Clostridioides difficile Isocaprenoyl-CoA:2-hydroxyisocaproate CoA-transferase (hadA)

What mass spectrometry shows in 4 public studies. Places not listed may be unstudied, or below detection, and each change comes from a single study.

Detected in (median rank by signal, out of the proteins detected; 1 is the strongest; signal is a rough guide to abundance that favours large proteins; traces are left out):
spores | #7 of 1100 (1 study)
cultured cells (Clostridioides difficile with Agathobacter rectalis) | #9 of 1700 (1 study)
cultured cells | #23 of 1600 (3 studies, 20 to 37)

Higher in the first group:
Clostridioides difficile 630 grown anaerobically in mGAM medium; co-culture with Agathobacter rectalis vs mono-culture: 1.9-fold (n=4)